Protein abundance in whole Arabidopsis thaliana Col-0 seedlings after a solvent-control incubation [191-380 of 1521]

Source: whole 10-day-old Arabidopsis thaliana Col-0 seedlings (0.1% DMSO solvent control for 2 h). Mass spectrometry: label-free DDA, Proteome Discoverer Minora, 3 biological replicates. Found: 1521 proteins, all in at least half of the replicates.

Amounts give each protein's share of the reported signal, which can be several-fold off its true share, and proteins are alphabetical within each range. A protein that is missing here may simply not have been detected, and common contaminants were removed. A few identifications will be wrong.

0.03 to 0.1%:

| gene | description |
| --- | --- |
| ACR11 | ACT domain-containing protein ACR11 |
| ACT8 | Actin-8 |
| ADF3 | Actin-depolymerizing factor 3 |
| ALDH11A3 | NADP-dependent glyceraldehyde-3-phosphate dehydrogenase |
| AOR | NADPH-dependent alkenal/one oxidoreductase, chloroplastic |
| APA1 | Aspartic proteinase A1 |
| APS1 | Glucose-1-phosphate adenylyltransferase small subunit, chloroplastic |
| APT1 | Adenine phosphoribosyltransferase 1, chloroplastic |
| At1g07660 | Histone H4 |
| At1g13930 | Nodulin-related protein 2 |
| AT1G15140 |  |
| At1g24360 | 3-oxoacyl-[acyl-carrier-protein] reductase, chloroplastic |
| At2g20420 | Succinate--CoA ligase [ADP-forming] subunit beta, mitochondrial |
| At2g21870 | Probable ATP synthase 24 kDa subunit, mitochondrial |
| At2g47710 | Adenine nucleotide alpha hydrolases-like superfamily protein |
| At3g08740 | Elongation factor P (EF-P) family protein |
| At3g13930 | Dihydrolipoyllysine-residue acetyltransferase component 2 of pyruvate dehydrogenase complex, mitochondrial |
| At3g62530 | Uncharacterized protein At3g62530 |
| At4g02530 | Thylakoid lumenal 16.5 kDa protein, chloroplastic |
| AT5G11170 |  |
| At5g28840 | GDP-mannose 3,5-epimerase |
| At5g52840 | Probable NADH dehydrogenase [ubiquinone] 1 alpha subcomplex subunit 5, mitochondrial |
| atpF | ATP synthase subunit b, chloroplastic |
| CAS | Calcium sensing receptor, chloroplastic |
| CCH | Copper transport protein CCH |
| CCT7 | T-complex protein 1 subunit eta |
| CDSP32 | Thioredoxin-like protein CDSP32, chloroplastic |
| CLPP4 | ATP-dependent Clp protease proteolytic subunit 4, chloroplastic |
| CPX1 | Coproporphyrinogen-III oxidase 1, chloroplastic |
| CURT1B | Protein CURVATURE THYLAKOID 1B, chloroplastic |
| CYP19-1 | Peptidyl-prolyl cis-trans isomerase CYP19-1 |
| CYP38 | Peptidyl-prolyl cis-trans isomerase CYP38, chloroplastic |
| CYSC1 | Bifunctional L-3-cyanoalanine synthase/cysteine synthase C1, mitochondrial |
| DHAR3 | Glutathione S-transferase DHAR3, chloroplastic |
| DRT112 | Plastocyanin major isoform, chloroplastic |
| EBP1 | ERBB-3 BINDING PROTEIN 1 |
| ELF5A-2 | Eukaryotic translation initiation factor 5A-2 |
| FBA3 | Fructose-bisphosphate aldolase 3, chloroplastic |
| FBA5 | Fructose-bisphosphate aldolase 5, cytosolic |
| FBA6 | Fructose-bisphosphate aldolase 6, cytosolic |
| GAPC1 | Glyceraldehyde-3-phosphate dehydrogenase GAPC1, cytosolic |
| GDH1 | Glycine cleavage system H protein 1, mitochondrial |
| GLDP2 | Glycine dehydrogenase (decarboxylating) 2, mitochondrial |
| GLO2 | Glycolate oxidase 2 |
| GLU1 | Ferredoxin-dependent glutamate synthase 1, chloroplastic/mitochondrial |
| GSTF6 | Glutathione S-transferase F6 |
| HEMB1 | Delta-aminolevulinic acid dehydratase 1, chloroplastic |
| HOL1 | Thiocyanate methyltransferase 1 |
| HSP70-14 | Heat shock 70 kDa protein 14 |
| HSP70-7 | Heat shock 70 kDa protein 7, chloroplastic |
| HSP70-9 | Heat shock 70 kDa protein 9, mitochondrial |
| HSP90-6 | Heat shock protein 90-6, mitochondrial |
| IMDH1 | 3-isopropylmalate dehydrogenase 1, chloroplastic |
| LHB1B1 |  |
| LHCB2.1 | Chlorophyll a-b binding protein 2.1, chloroplastic |
| LHCB4.1 | Chlorophyll a-b binding protein CP29.1, chloroplastic |
| LHCB5 | Chlorophyll a-b binding protein CP26, chloroplastic |
| LTA2 | Dihydrolipoyllysine-residue acetyltransferase component 4 of pyruvate dehydrogenase complex, chloroplastic |
| MDAR2 | Monodehydroascorbate reductase 2 |
| MET1 | Protein MET1, chloroplastic |
| MLP423 | MLP-like protein 423 |
| MOD1 | Enoyl-[acyl-carrier-protein] reductase [NADH], chloroplastic |
| MPA1 | Puromycin-sensitive aminopeptidase |
| MPPbeta | Probable mitochondrial-processing peptidase subunit beta, mitochondrial |
| MS2 | 5-methyltetrahydropteroyltriglutamate--homocysteine methyltransferase 2 |
| MTHFR1 | Methylenetetrahydrofolate reductase (NADH) 1 |
| NDPK3 | Nucleoside diphosphate kinase III, chloroplastic/mitochondrial |
| NIR1 | Ferredoxin--nitrite reductase, chloroplastic |
| NIT1 | Nitrilase 1 |
| OASA1 | Cysteine synthase 1 |
| PAB8 | Polyadenylate-binding protein 8 |
| PAG1 | Proteasome subunit alpha type-3 |
| PCAP1 | Plasma membrane-associated cation-binding protein 1 |
| PDH-E1 ALPHA | Pyruvate dehydrogenase E1 component subunit alpha-3, chloroplastic |
| PDH2 | Pyruvate dehydrogenase E1 component subunit beta-1, mitochondrial |
| PDIL1-1 | Protein disulfide isomerase-like 1-1 |
| PDX13 | Pyridoxal 5'-phosphate synthase subunit PDX1.3 |
| PER32 | Peroxidase 32 |
| petC | Cytochrome b6-f complex iron-sulfur subunit, chloroplastic |
| PETs | Polyprotein of EF-Ts, chloroplastic |
| PGD3 | 6-phosphogluconate dehydrogenase, decarboxylating 3, chloroplastic |
| PORC | Protochlorophyllide reductase C, chloroplastic |
| PREP1 | Presequence protease 1, chloroplastic/mitochondrial |
| PRXIIB | Peroxiredoxin-2B |
| PRXIIF | Peroxiredoxin-2F, mitochondrial |
| PSAE2 | Photosystem I reaction center subunit IV B, chloroplastic |
| PSAF | Photosystem I reaction center subunit III, chloroplastic |
| PSB27-1 | Photosystem II repair protein PSB27-H1, chloroplastic |
| PSBR | Photosystem II 10 kDa polypeptide, chloroplastic |
| PSBT | Photosystem II 5 kDa protein, chloroplastic |
| RAN1 | GTP-binding nuclear protein Ran-1 |
| RD21A | Cysteine proteinase RD21A |
| RGP2 | UDP-arabinopyranose mutase 2 |
| RH3 | DEAD-box ATP-dependent RNA helicase 3, chloroplastic |
| RPE | Ribulose-5-phosphate-3-epimerase, chloroplastic |
| RPL10 | Large ribosomal subunit protein uL10c |
| RPL11 | Large ribosomal subunit protein uL11c |
| RPL13 | Large ribosomal subunit protein uL13c |
| rpl14 | Large ribosomal subunit protein uL14c |
| RPL15 | Large ribosomal subunit protein uL15c |
| RPL17B | Large ribosomal subunit protein uL22y |
| RPL18 | Large ribosomal subunit protein uL18c |
| RPL21 | Large ribosomal subunit protein bL21c |
| RPL21A | Large ribosomal subunit protein eL21z/eL21y |
| RPL23AA | Large ribosomal subunit protein uL23z |
| RPL29 | Large ribosomal subunit protein uL29c |
| RPL31 | Large ribosomal subunit protein bL31c |
| RPL32A | Large ribosomal subunit protein eL32z |
| RPL32B | Large ribosomal subunit protein eL32y |
| RPL38A | Large ribosomal subunit protein eL38z/eL38y |
| RPL4 | Large ribosomal subunit protein uL4c |
| RPP2A | Large ribosomal subunit protein P2z |
| RPP3B | Large ribosomal subunit protein P3y |
| RPS12A | Small ribosomal subunit protein eS12z |
| RPS13 | Small ribosomal subunit protein uS13c |
| RPS15A | Small ribosomal subunit protein uS19u |
| RPS16-1 | Small ribosomal subunit protein bS16cy |
| RPS16C | Small ribosomal subunit protein uS9x |
| RPS17 | Small ribosomal subunit protein uS17c |
| RPS18A | Small ribosomal subunit protein uS13z/uS13y/uS13x |
| rps19 | Small ribosomal subunit protein uS19c |
| RPS19A | Small ribosomal subunit protein eS19z |
| RPS19C | Small ribosomal subunit protein eS19x |
| RPS20 | Small ribosomal subunit protein bS20c |
| RPS21B | Small ribosomal subunit protein eS21z |
| RPS23B | Small ribosomal subunit protein uS12y |
| RPS24B | Small ribosomal subunit protein eS24y |
| RPS27B | Small ribosomal subunit protein eS27y |
| RPS2C | Small ribosomal subunit protein uS5x |
| RPS30A | Small ribosomal subunit protein eS30z/eS30y/eS30x |
| RPS3B | Small ribosomal subunit protein uS3y |
| RPS5A | Small ribosomal subunit protein uS7z |
| RPS6B | Small ribosomal subunit protein eS6y |
| RPS7C | Small ribosomal subunit protein eS7x |
| RPS9 | Small ribosomal subunit protein uS9c |
| RPS9B | Small ribosomal subunit protein uS4z |
| RPT5A | 26S proteasome regulatory subunit 6A homolog A |
| RRF | Ribosome-recycling factor, chloroplastic |
| SAM2 | S-adenosylmethionine synthase 2 |
| SBP2 | Selenium-binding protein 2 |
| TCTP1 | Translationally-controlled tumor protein 1 |
| THF1 | Protein THYLAKOID FORMATION 1, chloroplastic |
| TIC110 | Protein TIC110, chloroplastic |
| TL29 | Thylakoid lumenal 29 kDa protein, chloroplastic |
| TRXM2 | Thioredoxin M2, chloroplastic |
| TUA5 |  |
| UGP2 | UTP--glucose-1-phosphate uridylyltransferase 2 |
| VDAC1 | Mitochondrial outer membrane protein porin 1 |
| VDAC2 | Mitochondrial outer membrane protein porin 2 |

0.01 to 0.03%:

| gene name | description |
| --- | --- |
| ADK1 | Adenylate kinase 4 |
| At1g51060 | Probable histone H2A.1 |
| At3g15360 | Thioredoxin M4, chloroplastic |
| At3g47070 | Uncharacterized protein At3g47070 |
| At3g52300 | ATP synthase subunit d, mitochondrial |
| At5g13450 | ATP synthase subunit O, mitochondrial |
| At5g14910 | AT5g14910/F2G14_30 |
| ATPC | ATP synthase subunit gamma, mitochondrial |
| BTF3 | Basic transcription factor 3 |
| CCOAOMT1 | Caffeoyl-CoA O-methyltransferase 1 |
| CLPP5 | ATP-dependent Clp protease proteolytic subunit 5, chloroplastic |
| CPN10-2 | 10 kDa chaperonin 2, chloroplastic |
| CPN60B2 | Chaperonin 60 subunit beta 2, chloroplastic |
| EMB1467 | NADH dehydrogenase [ubiquinone] iron-sulfur protein 1, mitochondrial |
| EMB2360 | Glutathione reductase, chloroplastic |
| FFC | Signal recognition particle subunit SRP54, chloroplastic |
| GAMMACA2 | Gamma carbonic anhydrase 2, mitochondrial |
| GLYR1 | Glyoxylate/succinic semialdehyde reductase 1 |
| GRF3 | 14-3-3-like protein GF14 psi |
| GRF6 | 14-3-3-like protein G-BOX factor 14 lambda |
| JAL34 | Jacalin-related lectin 34 |
| LHCB4.2 | Chlorophyll a-b binding protein CP29.2, chloroplastic |
| MPPalpha1 | Probable mitochondrial-processing peptidase subunit alpha-1, mitochondrial |
| PAA1 | Proteasome subunit alpha type-6-A |
| PAP13 | Probable plastid-lipid-associated protein 13, chloroplastic |
| PGD1 | 6-phosphogluconate dehydrogenase, decarboxylating 1, chloroplastic |
| PHB3 | Prohibitin-3, mitochondrial |
| PSB28 | Photosystem II reaction center PSB28 protein, chloroplastic |
| RAF1.1 | Rubisco accumulation factor 1.1, chloroplastic |
| RHM1 | Trifunctional UDP-glucose 4,6-dehydratase/UDP-4-keto-6-deoxy-D-glucose 3,5-epimerase/UDP-4-keto-L-rhamnose-reductase RHM1 |
| RPL24 | Large ribosomal subunit protein uL24c |
| RPL27C | Large ribosomal subunit protein eL27x |
| RPL35A | Large ribosomal subunit protein uL29z |
| RPL36C | Large ribosomal subunit protein eL36x |
| RPL37AC | Large ribosomal subunit protein eL43y |
| RPS27AB | Ubiquitin-ribosomal protein eS31y fusion protein |
| STR4 | Rhodanese-like domain-containing protein 4, chloroplastic |
| TOC75-3 | Protein TOC75-3, chloroplastic |
| TS1 | Threonine synthase 1, chloroplastic |
| YCF54 | Protein YCF54, chloroplastic |
| YchF1 | Obg-like ATPase 1 |